## ER membrane protein complex subunit 7 (EMC7) in Sus scrofa [A0A287BHS7]

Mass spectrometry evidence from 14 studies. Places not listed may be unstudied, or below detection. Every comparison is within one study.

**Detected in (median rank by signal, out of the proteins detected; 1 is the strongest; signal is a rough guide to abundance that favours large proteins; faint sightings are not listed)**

anterior pituitary cells	no. 1300 of 6400 (1 study)
pancreatic ductal organoids	no. 2000 of 8300 (1 study)
granulosa cells	no. 1300 of 3100 (1 study)
pancreas	no. 2700 of 6500 (2 studies, 2300 to 3000)
skeletal muscle	no. 1900 of 3000 (1 study)
heart left ventricle	no. 2100 of 3500 (1 study)
pituitary gland	no. 2900 of 6400 (1 study)
liver	no. 2700 of 5600 (1 study)
kidney	no. 2300 of 3300 (1 study)
left atrium	no. 3000 of 5200 (1 study)
right atrium	no. 3100 of 5200 (1 study)
right ventricle	no. 3200 of 5000 (1 study)
left ventricle	no. 3200 of 5000 (1 study)
longissimus dorsi muscle	no. 3400 of 5100 (1 study)
caudate nucleus	no. 3400 of 5100 (1 study)
lung	no. 3800 of 6100 (1 study)

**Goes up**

6 months vs 0 months old, large-body Lijiang pigs, in longissimus dorsi muscle of large-body Lijiang pigs: 3.2-fold (n=3)
6 months vs 0 months old, small-body Lijiang pigs, in longissimus dorsi muscle of small-body Lijiang pigs: 2-fold (n=3)